actl6a – Actin-like 6A, Danio rerio

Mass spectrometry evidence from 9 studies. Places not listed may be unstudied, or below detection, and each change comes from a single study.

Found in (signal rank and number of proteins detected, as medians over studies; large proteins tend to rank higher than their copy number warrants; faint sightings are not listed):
  larva	rank 850 of 3700 (2 studies, 470 to 1200)
  PAC2 cells	rank 1400 of 6400 (1 study)
  embryo	rank 1200 of 4600 (2 studies, 1000 to 1300)
  endothelial cells	rank 830 of 2000 (1 study)
  larval trunk	rank 2100 of 5700 (1 study)
  atrium	rank 2200 of 5300 (1 study)
  ventricle	rank 2400 of 5000 (1 study)

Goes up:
  whole eyes of adult zebrafish | bbs1 knockout vs wild type | 2.2× (n=4)